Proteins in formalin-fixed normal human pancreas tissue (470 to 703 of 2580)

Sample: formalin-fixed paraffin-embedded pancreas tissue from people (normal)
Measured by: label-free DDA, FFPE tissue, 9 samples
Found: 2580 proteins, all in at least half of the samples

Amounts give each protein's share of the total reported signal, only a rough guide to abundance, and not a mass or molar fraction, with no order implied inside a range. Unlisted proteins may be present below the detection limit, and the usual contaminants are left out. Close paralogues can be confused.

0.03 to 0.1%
ACADM
ADH5
AKR1B1
ALDH1L1
ANXA1
AP2B1
ARPC2
ATP5F1C
ATP5PB
ATP6V1A
B4DMI7 – Endosome/lysosome-associated apoptosis and autophagy regulator 1
BCAT1
BLVRB
C4B
CA1
CAT
CBR1
CPT2
CRAT
CSTB
CYCS
ECHS1
ECI1
EIF3B
EIF3E
EPHX2
ERP29
FAM162A
FKBP2
FN1
GAMT
GFUS
GMPPB
GNB1
GSTM3
H2BC21/H2BC3/H2BC17/…
HNRNPH1
HPX
ILF2
IMPA2
KLK1
LAP3
LMNB1
LONP1
MAT2A
MVP
NARS1
NUMA1
PCYOX1
PDCD6IP
PDHB
PFKL
PGM3
PRPF8
PSMA7
PSMD2
PYGB
RAB11B
RAB6A
RAN
RBMX
RBP1
SAMHD1
SEC11C
SEC61B
SEPTIN2
SET
SNTB1
SOD2
SRP68
SRP72
SSR1
ST13/ST13P5/ST13P4
STIP1
SUCLG1
TBC1D15
TMED10
TMEM97
TPM3
TST
TUBB
TXN
UBE2N
UGP2
UTRN
VAPA
VAT1
VDAC1
VDAC2
VPS35
WDR1

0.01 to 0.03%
ACADS
ACSS1
ACTR2
AHCYL1
AK1
AKR7A2
ALAD
ALDH1B1
ALG5
ANXA11
ANXA3
AP1B1
APEX1
APMAP
APRT
ARHGAP1
ARPC1A
ATP5PD
CALU
CAPN2
CAPZA1
CAPZB
CCDC47
CDK5RAP3
CLIC1
CLU
CMPK1
CNPY2
COL18A1
COPE
COX5B
CYC1
DBI
DCTN1
DDB1
DDRGK1
DLST
DNAJB11
DPYSL3
DSTN
EIF3F
EIF3L
EIF4H
ERO1A
FARSA
FASN
FAU
FUBP1
GAA
GATD3
GLO1
GLOD4
GNAI2
GOT1
GRHPR
GSTO1
H2AZ2/H2AZ1
HARS1
HDGF
HID1
HINT1
HNRNPR
HNRNPUL1
HSD17B12
HSD17B4
HSPA4
IARS2
IDH3A
IGHM
IMPDH2
IVD
KCTD14
KHSRP
KIF5B
KTN1
LAMC1
LASP1
LRRC47
MANF
MAOA
MCCC1
MCCC2
MIF
MLEC
MTDH
NDUFA9
NDUFS2
NDUFV1
NIBAN2
NID1
OGN
OLA1
PACSIN2
PCCA
PDHA1
PDXK
PGD
PGRMC2
PHPT1
POTEE/POTEI
PPP1CA
PRELP
PRKAR2A
PSMA4
PSMA5
PSMA6
PSMB1
PSMB5
PSME1
PSME2
Q9NXW1 – Translationally-controlled tumor protein
RAB14
RAB5C
RAB7A
RPL38
RPLP1
RPS29
S100A6
S100A9
SAR1A
SCFD1
SEC13
SEC24C
SEC24D
SEC63
SEL1L
SF3B1
SNRNP200
SORBS2
SPR
SQOR
SRP54
SURF4
TGM2
TPST2
TRAP1
TRIM28
TTR
UBE2V1
UFM1
WARS1
YBX1
YWHAG